## V-type proton ATPase subunit (RHTO_04305) in Rhodotorula toruloides

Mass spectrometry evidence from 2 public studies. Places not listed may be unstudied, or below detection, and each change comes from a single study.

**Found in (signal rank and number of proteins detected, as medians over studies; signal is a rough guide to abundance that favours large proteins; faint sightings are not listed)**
cultured cells — #960 of 3000 (2 studies, 940 to 980)

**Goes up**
Rhodotorula toruloides cells grown on xylose in batch bioreactors | 120 h stationary phase vs 48 h exponential phase | 1.6-fold (n=3)
Rhodotorula toruloides cells grown on xylose in batch bioreactors | 168 h late stationary phase vs 48 h exponential phase | 1.6-fold (n=3)